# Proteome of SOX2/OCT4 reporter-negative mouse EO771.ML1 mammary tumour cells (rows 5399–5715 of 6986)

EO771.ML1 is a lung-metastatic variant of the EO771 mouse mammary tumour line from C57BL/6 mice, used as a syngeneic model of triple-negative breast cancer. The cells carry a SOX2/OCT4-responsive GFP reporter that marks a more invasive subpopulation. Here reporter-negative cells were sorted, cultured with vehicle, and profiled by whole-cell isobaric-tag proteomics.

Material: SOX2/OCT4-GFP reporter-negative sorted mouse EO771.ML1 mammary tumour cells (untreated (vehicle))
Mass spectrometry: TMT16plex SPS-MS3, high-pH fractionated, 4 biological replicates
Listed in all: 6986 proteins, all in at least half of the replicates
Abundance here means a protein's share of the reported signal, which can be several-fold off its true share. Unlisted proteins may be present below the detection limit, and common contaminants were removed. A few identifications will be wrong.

Mrpl17 (Large ribosomal subunit protein bL17m): 28 ppm; Ppt2 (Lysosomal thioesterase PPT2): 28 ppm; Unk (RING finger protein unkempt homolog): 28 ppm; Mdp1 (Magnesium-dependent phosphatase 1): 28 ppm; Med20 (Mediator of RNA polymerase II transcription subunit 20): 28 ppm; Slc38a7 (Putative sodium-coupled neutral amino acid transporter 7): 28 ppm; Brip1 (Fanconi anemia group J protein homolog): 28 ppm; Eogt (EGF domain-specific O-linked N-acetylglucosamine transferase): 28 ppm; Irga6 (Immunity-related GTPase family member a6): 28 ppm; Tm9sf1 (Transmembrane 9 superfamily member): 28 ppm; Slc6a9 (Sodium- and chloride-dependent glycine transporter 1): 28 ppm.
Kat6a (Histone acetyltransferase): 28 ppm; Gng5 (Guanine nucleotide-binding protein G(I)/G(S)/G(O) subunit gamma-5): 28 ppm; Prkd2 (Serine/threonine-protein kinase D2): 28 ppm; Nectin3 (Nectin-3): 28 ppm; Klhl42 (Kelch-like protein 42): 28 ppm; Maskbp3 (Multiple ankyrin repeats single KH domain binding protein 3): 28 ppm; Gpcpd1 (Glycerophosphocholine phosphodiesterase GPCPD1): 27 ppm; Mettl14 (N(6)-adenosine-methyltransferase non-catalytic subunit METTL14): 27 ppm; Usp46 (Ubiquitin carboxyl-terminal hydrolase 46): 27 ppm; Sirt7 (NAD-dependent protein deacetylase sirtuin-7): 27 ppm; Tnip2 (TNFAIP3-interacting protein 2): 27 ppm.
Yipf3 (Protein YIPF3): 27 ppm; Aup1 (Ancient ubiquitous protein 1): 27 ppm; Cisd3 (Cisd3 protein): 27 ppm; Suco (AI848100 protein): 27 ppm; Nudcd2 (NudC domain-containing protein 2): 27 ppm; Prr11 (Proline-rich protein 11): 27 ppm; Btbd1 (BTB (POZ) domain containing 1): 27 ppm; Gkap1 (G kinase-anchoring protein 1): 27 ppm; Lamtor5 (Ragulator complex protein LAMTOR5): 27 ppm; Unkl (Putative E3 ubiquitin-protein ligase UNKL): 27 ppm; Dot1l (Histone-lysine N-methyltransferase, H3 lysine-79 specific): 27 ppm.
Oasl1 (2'-5'-oligoadenylate synthase-like protein 1): 27 ppm; Faap100 (Fanconi anemia core complex-associated protein 100): 27 ppm; Tax1bp3 (Tax1-binding protein 3): 27 ppm; Igf2bp3 (Y-box binding protein): 27 ppm; Slc30a5 (Zinc transporter 5): 27 ppm; Trappc6b (Trafficking protein particle complex subunit 6B): 27 ppm; Hacd3 (Very-long-chain (3R)-3-hydroxyacyl-CoA dehydratase 3): 27 ppm; Zc2hc1a (Zinc finger C2HC domain-containing protein 1A): 27 ppm; Cenpo (Centromere protein O): 27 ppm; Tspo (Translocator protein): 27 ppm; Mindy1 (Ubiquitin carboxyl-terminal hydrolase MINDY-1): 27 ppm.
Bltp3b (Bridge-like lipid transfer protein family member 3B): 27 ppm; Mrps18a (Large ribosomal subunit protein mL66): 27 ppm; Dgkd (Diacylglycerol kinase delta): 27 ppm; Stard7 (START domain containing 7): 27 ppm; Ptrhd1 (Putative peptidyl-tRNA hydrolase PTRHD1): 27 ppm; Mrpl33 (Large ribosomal subunit protein bL33m): 27 ppm; Naip2 (Neuronal apoptosis inhibitory protein 2): 27 ppm; Selenbp2 (Selenium-binding protein 2): 27 ppm; Dnph1 (5-hydroxymethyl-dUMP N-hydrolase): 27 ppm; Nipsnap3b (Protein NipSnap homolog 3B): 27 ppm; Apol9a (Apol9a protein): 27 ppm.
Ciao2b (Cytosolic iron-sulfur assembly component 2B): 27 ppm; Atxn3 (Ataxin-3): 27 ppm; Sass6 (Spindle assembly abnormal protein 6 homolog): 27 ppm; Zc3h10 (Zinc finger CCCH domain-containing protein 10): 27 ppm; Exog (Nuclease EXOG, mitochondrial): 27 ppm; Tspyl1 (Testis-specific Y-encoded-like protein 1): 27 ppm; Stx12 (t-SNARE coiled-coil homology domain-containing protein): 27 ppm; Mtfmt (Uncharacterized protein): 27 ppm; Pdcd2l (Programmed cell death protein 2-like): 27 ppm; Bid (BH3-interacting domain death agonist): 27 ppm; Tead4 (Transcriptional enhancer factor TEF-3): 27 ppm.
Acsf3 (Malonate--CoA ligase ACSF3, mitochondrial): 27 ppm; Vps26c (Vacuolar protein sorting-associated protein 26C): 27 ppm; Trim59 (Tripartite motif-containing protein 59): 27 ppm; Pla2g4a (Phospholipase A2): 27 ppm; Hprt (Hypoxanthine guanine phosphoribosyl transferase): 27 ppm; Prr12 (Proline-rich protein 12): 27 ppm; Bcorl1 (BCL-6 corepressor-like protein 1): 27 ppm; Slfn2 (Schlafen family member 2): 27 ppm; Nipsnap1 (Protein NipSnap homolog 1): 27 ppm; Lysmd3 (LysM and putative peptidoglycan-binding domain-containing protein 3): 26 ppm; Fads2 (Acyl-CoA 6-desaturase): 26 ppm.
Icam2 (Intercellular adhesion molecule 2): 26 ppm; Actr8 (Actin-related protein 8): 26 ppm; Pars2 (Probable proline--tRNA ligase, mitochondrial): 26 ppm; Arhgap23 (Rho GTPase-activating protein 23): 26 ppm; Efnb1 (Ephrin-B1): 26 ppm; COX2 (Cytochrome c oxidase subunit 2): 26 ppm; Chfr (E3 ubiquitin-protein ligase CHFR): 26 ppm; Utp14b (U3 small nucleolar RNA-associated protein 14 homolog B): 26 ppm; Dnajb2 (DnaJ homolog subfamily B member 2): 26 ppm; Arl1 (ADP-ribosylation factor-like protein 1): 26 ppm; Tra2a (Transformer-2 protein homolog alpha): 26 ppm.
Frk (Tyrosine-protein kinase FRK): 26 ppm; Tbc1d7 (TBC1 domain family member 7): 26 ppm; Slc29a1 (Uncharacterized protein): 26 ppm; Smpd2 (Sphingomyelin phosphodiesterase 2): 26 ppm; Bri3bp (BRI3-binding protein): 26 ppm; Mylk (Myosin light chain kinase, smooth muscle): 26 ppm; Vma12 (Vacuolar ATPase assembly protein VMA12): 26 ppm; Smug1 (Single-strand selective monofunctional uracil DNA glycosylase): 26 ppm; Rab23 (RAB23, member RAS oncogene family, isoform CRA_a): 26 ppm; Tmem40 (Transmembrane protein 40): 26 ppm; Mex3d (RNA-binding protein MEX3D): 26 ppm.
Ltbr (Uncharacterized protein): 26 ppm; Erlec1 (Endoplasmic reticulum lectin 1): 26 ppm; Ccny (Cyclin-Y): 26 ppm; Mastl (Serine/threonine-protein kinase greatwall): 26 ppm; Vimp (Histocompatibility 47, isoform CRA_b): 26 ppm; Wdr54 (WD repeat-containing protein 54): 26 ppm; Nectin2 (Nectin-2): 26 ppm; Ndufaf6 (NADH dehydrogenase (ubiquinone) complex I, assembly factor 6): 26 ppm; Ajuba (LIM domain-containing protein ajuba): 26 ppm; G6pc3 (Glucose-6-phosphatase 3): 26 ppm; Pam16 (Mitochondrial import inner membrane translocase subunit TIM16): 26 ppm.
C030006K11Rik (UPF0598 protein C8orf82 homolog): 26 ppm; St7 (Suppressor of tumorigenicity 7 protein): 26 ppm; Chrm4 (Muscarinic acetylcholine receptor): 26 ppm; Lpcat4 (Lysophospholipid acyltransferase LPCAT4): 26 ppm; Hmg20b (High mobility group 20 B, isoform CRA_a): 26 ppm; Tbc1d22a (TBC1 domain family member 22A): 26 ppm; Mon1b (Vacuolar fusion protein MON1 homolog B): 26 ppm; Zbtb14 (Zinc finger and BTB domain-containing protein 14): 26 ppm; Ghitm (Growth hormone-inducible transmembrane protein): 26 ppm; Cox10 (Protoheme IX farnesyltransferase, mitochondrial): 26 ppm; Phykpl (5-phosphohydroxy-L-lysine phospho-lyase): 26 ppm.
Dpy19l1 (Protein C-mannosyl-transferase DPY19L1): 26 ppm; Polr3h (DNA-directed RNA polymerase III subunit RPC8): 26 ppm; Nme1 (Nucleoside diphosphate kinase): 26 ppm; Mapre3 (Microtubule-associated protein): 26 ppm; Myl12a (Myosin, light chain 12A, regulatory, non-sarcomeric): 26 ppm; Cd320 (CD320 antigen isoform 002): 26 ppm; Clspn (Claspin): 25 ppm; Gfpt2 (Glutamine--fructose-6-phosphate aminotransferase [isomerizing] 2): 25 ppm; Cwc25 (Pre-mRNA-splicing factor CWC25 homolog): 25 ppm; Nanp (N-acylneuraminate-9-phosphatase): 25 ppm; Derpc (Decreased expression in renal and prostate cancer protein): 25 ppm.
Slc25a51 (Mitochondrial nicotinamide adenine dinucleotide transporter SLC25A51): 25 ppm; Suv39h2 (Histone-lysine N-methyltransferase): 25 ppm; Akt3 (RAC-gamma serine/threonine-protein kinase): 25 ppm; Mettl6 (tRNA N(3)-cytidine methyltransferase METTL6): 25 ppm; Zfp384 (Zfp384 protein): 25 ppm; Psmb9 (Proteasome subunit beta): 25 ppm; Msh3 (DNA mismatch repair protein Msh3): 25 ppm; Aldh3a2 (Aldehyde dehydrogenase): 25 ppm; Pggt1b (Geranylgeranyl transferase type-1 subunit beta): 25 ppm; Ing4 (Inhibitor of growth protein 4): 25 ppm; Gla (Alpha-galactosidase A): 25 ppm.
Foxo4 (Forkhead box protein O4): 25 ppm; Wdr35 (WD repeat-containing protein 35): 25 ppm; Rpl22l1 (MCG16976, isoform CRA_c): 25 ppm; Nsmce4a (Non-structural maintenance of chromosomes element 4): 25 ppm; Rbks (Ribokinase): 25 ppm; Tprg1l (Tumor protein p63-regulated gene 1-like protein): 25 ppm; Zcchc7 (Zinc finger CCHC domain-containing protein 7): 25 ppm; 8430419L09Rik (RIKEN cDNA 8430419L09): 25 ppm; Kmt2d (Histone-lysine N-methyltransferase): 25 ppm; Ero1lb (ERO1-like beta (S. cerevisiae)): 25 ppm; Atg101 (Autophagy-related protein 101): 25 ppm.
Hsdl2 (Hydroxysteroid dehydrogenase-like protein 2): 25 ppm; Ngly1 (Peptide-N(4)-(N-acetyl-beta-glucosaminyl)asparagine amidase): 25 ppm; Rbm43 (RNA-binding protein 43): 25 ppm; Sgf29 (SAGA-associated factor 29): 25 ppm; Trim26 (Tripartite motif-containing protein 26): 25 ppm; Bola1 (BolA-like protein 1): 25 ppm; Dcaf12 (DDB1- and CUL4-associated factor 12): 25 ppm; Spc25 (Kinetochore protein Spc25): 25 ppm; Kctd17 (Potassium channel tetramerisation domain-containing 17): 25 ppm; Slc30a9 (Solute carrier family 30 (Zinc transporter), member 9): 25 ppm; 1110059E24Rik (Uncharacterized protein C9orf85 homolog): 25 ppm.
Gm12250 (Interferon-gamma-inducible GTPase 10): 25 ppm; Dync2i1 (Cytoplasmic dynein 2 intermediate chain 1): 25 ppm; Med31 (Mediator of RNA polymerase II transcription subunit 31): 25 ppm; Sc5d (Lathosterol oxidase): 25 ppm; Vps52 (Vacuolar protein sorting-associated protein 52 homolog): 25 ppm; Srebf1 (Sterol regulatory element-binding protein 1): 25 ppm; Yju2b (Probable splicing factor YJU2B): 25 ppm; Ttl (Tubulin--tyrosine ligase): 25 ppm; Naa38 (N-alpha-acetyltransferase 38, NatC auxiliary subunit): 25 ppm; Psmc3ip (Homologous-pairing protein 2 homolog): 25 ppm; Ddx11 (ATP-dependent DNA helicase DDX11): 25 ppm.
Cnot11 (CCR4-NOT transcription complex subunit 11): 25 ppm; Pla2g7 (Platelet-activating factor acetylhydrolase): 25 ppm; Cfap410 (Cilia- and flagella-associated protein 410): 25 ppm; Acap3 (ArfGAP with coiled-coil, ankyrin repeat and PH domains 3): 25 ppm; Lgalsl (Galectin-related protein): 25 ppm; Rell1 (RELT-like protein 1): 24 ppm; Rfx7 (DNA-binding protein RFX7): 24 ppm; Mcrip2 (MAPK regulated corepressor interacting protein 2): 24 ppm; Vav1 (Uncharacterized protein): 24 ppm; Sgo2a (Shugoshin 2A): 24 ppm; Taf2 (Transcription initiation factor TFIID subunit 2): 24 ppm.
Arhgap31 (Rho GTPase-activating protein 31): 24 ppm; Chmp1b1 (Charged multivesicular body protein 1B1): 24 ppm; Mrps14 (28S ribosomal protein S14, mitochondrial): 24 ppm; Timm10 (Mitochondrial import inner membrane translocase subunit Tim10): 24 ppm; Them6 (Protein THEM6): 24 ppm; Bpgm (Phosphoglycerate mutase): 24 ppm; Traf7 (E3 ubiquitin-protein ligase TRAF7): 24 ppm; Chd6 (Chromodomain-helicase-DNA-binding protein 6): 24 ppm; Rras (Ras-related protein R-Ras): 24 ppm; Ccnt2 (Cyclin-T2): 24 ppm; Smim12 (Small integral membrane protein 12): 24 ppm.
H3-3a (Histone H3.3): 24 ppm; Tgfbr2 (TGF-beta receptor type-2): 24 ppm; Scyl3 (Protein-associating with the carboxyl-terminal domain of ezrin): 24 ppm; Nt5e (5' nucleotidase, ecto): 24 ppm; Cdkn2c (Cyclin-dependent kinase 4 inhibitor C): 24 ppm; Fam3a (Novel protein): 24 ppm; Fgd1 (Uncharacterized protein): 24 ppm; Actr6 (Actin-related protein 6): 24 ppm; Gtf2a1 (Gtf2a1 protein): 24 ppm; Snx24 (Sorting nexin-24): 24 ppm; Ccdc85c (Coiled-coil domain-containing protein 85C): 24 ppm.
Smad1 (Mothers against decapentaplegic homolog 1): 24 ppm; Meaf6 (Chromatin modification-related protein MEAF6): 24 ppm; Kiaa2013 (Uncharacterized protein KIAA2013): 24 ppm; Kmt2e (Inactive histone-lysine N-methyltransferase 2E): 24 ppm; Brd9 (Bromodomain-containing protein 9): 24 ppm; Spred1 (Sprouty-related, EVH1 domain-containing protein 1): 24 ppm; Dsp (Desmoplakin): 24 ppm; Sez6l2 (Seizure 6-like protein 2): 24 ppm; Pms2 (Mismatch repair endonuclease PMS2): 24 ppm; Proser1 (Proline and serine-rich protein 1): 24 ppm; Fbxl15 (F-box/LRR-repeat protein 15): 24 ppm.
Trub2 (Pseudouridylate synthase TRUB2, mitochondrial): 24 ppm; Dnah8 (Dynein axonemal heavy chain 8): 24 ppm; Acd (Adrenocortical dysplasia): 24 ppm; Aamdc (Mth938 domain-containing protein): 24 ppm; Rps6kc1 (Ribosomal protein S6 kinase delta-1): 24 ppm; Efcab7 (EF-hand calcium-binding domain-containing protein 7): 24 ppm; Tomm5 (Mitochondrial import receptor subunit TOM5 homolog): 24 ppm; Ppcs (Phosphopantothenate--cysteine ligase): 24 ppm; Cmtm3 (MARVEL domain-containing protein): 24 ppm; Pptc7 (Protein phosphatase PTC7 homolog): 24 ppm; Echdc2 (Enoyl-CoA hydratase domain-containing protein 2, mitochondrial): 24 ppm.
Ccna2 (Cyclin-A2): 24 ppm; Plekhf1 (Pleckstrin homology domain-containing family F member 1): 24 ppm; Mocos (Molybdenum cofactor sulfurase): 24 ppm; Cirbp (Cold-inducible RNA-binding protein): 24 ppm; Gpam (Glycerol-3-phosphate acyltransferase 1, mitochondrial): 24 ppm; Ift43 (Intraflagellar transport protein 43 homolog): 24 ppm; Slc9a8 (Sodium/hydrogen exchanger 8): 24 ppm; Zbtb33 (Zinc finger and BTB domain containing 33): 24 ppm; Glrx2 (Glrx2 protein): 24 ppm; Sphk2 (Sphingosine kinase 2): 24 ppm; Zdhhc13 (Palmitoyltransferase ZDHHC13): 23 ppm.
Mthfs (5-formyltetrahydrofolate cyclo-ligase): 23 ppm; Dvl3 (Segment polarity protein dishevelled homolog DVL-3): 23 ppm; Zbtb10 (Zinc finger and BTB domain-containing 10): 23 ppm; Mrpl35 (Large ribosomal subunit protein bL35m): 23 ppm; Kdm5b (Lysine-specific demethylase 5B): 23 ppm; Urgcp (MKIAA1507 protein): 23 ppm; Jade1 (Protein Jade-1): 23 ppm; Simc1 (SUMO-interacting motif-containing protein 1): 23 ppm; Egfr (Epidermal growth factor receptor): 23 ppm; Gamt (Guanidinoacetate N-methyltransferase): 23 ppm; Ppp1r13l (Uncharacterized protein): 23 ppm.
Mettl26 (Methyltransferase-like 26): 23 ppm; Xpnpep3 (Xaa-Pro aminopeptidase 3): 23 ppm; Rimoc1 (RAB7A-interacting MON1-CCZ1 complex subunit 1): 23 ppm; Lypla1 (Acyl-protein thioesterase 1): 23 ppm; Yes1 (Tyrosine-protein kinase): 23 ppm; Nptx1 (Neuronal pentraxin-1): 23 ppm; Clock (Circadian locomoter output cycles protein kaput): 23 ppm; Fam114a1 (Protein Noxp20): 23 ppm; Arl2bp (ADP-ribosylation factor-like protein 2-binding protein): 23 ppm; Wwox (WW domain-containing oxidoreductase): 23 ppm; Slc41a2 (Solute carrier family 41, member 2): 23 ppm.
Nherf2 (Na(+)/H(+) exchange regulatory cofactor NHE-RF2): 23 ppm; Clec1a (C-type lectin domain family 1 member A): 23 ppm; Ndnl2 (MFLJ00211 protein): 23 ppm; Grpel2 (GrpE protein homolog 2, mitochondrial): 23 ppm; Pip4k2a (PIPK domain-containing protein): 23 ppm; Mlf2 (Uncharacterized protein): 23 ppm; Npdc1 (Neural proliferation differentiation and control protein 1): 23 ppm; Terf1 (Telomeric repeat-binding factor 1): 23 ppm; Fbn1 (Mutant fibrillin-1): 23 ppm; Dtd1 (D-aminoacyl-tRNA deacylase 1): 23 ppm; Sptlc1 (Aminotran_1_2 domain-containing protein): 23 ppm.
Ss18 (Protein SSXT): 23 ppm; Laptm4a (Lysosomal-associated transmembrane protein 4A): 23 ppm; Slc15a4 (Solute carrier family 15 member 4): 23 ppm; Tspan31 (Tetraspanin-31): 23 ppm; Trappc11 (Trafficking protein particle complex subunit 11): 23 ppm; Coa3 (Cytochrome c oxidase assembly factor 3 homolog, mitochondrial): 23 ppm; Rad9a (Cell cycle checkpoint control protein RAD9A): 23 ppm; 2700049A03Rik (Protein TALPID3): 23 ppm; Dgkz (Diacylglycerol kinase): 23 ppm; Scara3 (Scavenger receptor class A member 3): 23 ppm; Fxyd5 (FXYD domain-containing ion transport regulator 5): 23 ppm.
Mtmr10 (Myotubularin-related protein 10): 23 ppm; Ing3 (Inhibitor of growth protein): 23 ppm; Nde1 (Nuclear distribution protein nudE homolog 1): 23 ppm; Kat2a (Histone acetyltransferase): 23 ppm; Selenoh (Selenoprotein H): 23 ppm; Rsl24d1 (Probable ribosome biogenesis protein RLP24): 23 ppm; Mapk8 (Mitogen-activated protein kinase): 23 ppm; Dnm1 (Dynamin-1): 23 ppm; Timm8b (Mitochondrial import inner membrane translocase subunit Tim8 B): 23 ppm; Alkbh3 (Alpha-ketoglutarate-dependent dioxygenase alkB homolog 3): 23 ppm; Zbtb1 (Uncharacterized protein): 23 ppm.
Uros (HEM4 domain-containing protein): 23 ppm; Loxl3 (Lysyl oxidase homolog 3): 23 ppm; Slc35e1 (Solute carrier family 35 member E1): 22 ppm; Fam102b (Protein FAM102B): 22 ppm; Kat5 (Histone acetyltransferase): 22 ppm; Snrpg (Small nuclear ribonucleoprotein G): 22 ppm; Paat (ATPase PAAT): 22 ppm; Abhd14b (Protein ABHD14B): 22 ppm; Wasf1 (Actin-binding protein WASF1): 22 ppm; Macir (Macrophage immunometabolism regulator): 22 ppm; Troap (Tastin): 22 ppm.
Slc31a1 (Uncharacterized protein): 22 ppm; Bst2 (Bone marrow stromal antigen 2): 22 ppm; Mllt1 (Leukemia-associated protein MLLT1): 22 ppm; Birc5 (Baculoviral IAP repeat-containing protein 5): 22 ppm; Tmem198b (Transmembrane protein 198b): 22 ppm; Gstcd (Glutathione S-transferase C-terminal domain-containing protein): 22 ppm; Tmem126a (Transmembrane protein 126A): 22 ppm; Fam20b (Glycosaminoglycan xylosylkinase): 22 ppm; Atp6v0c (V-type proton ATPase proteolipid subunit): 22 ppm.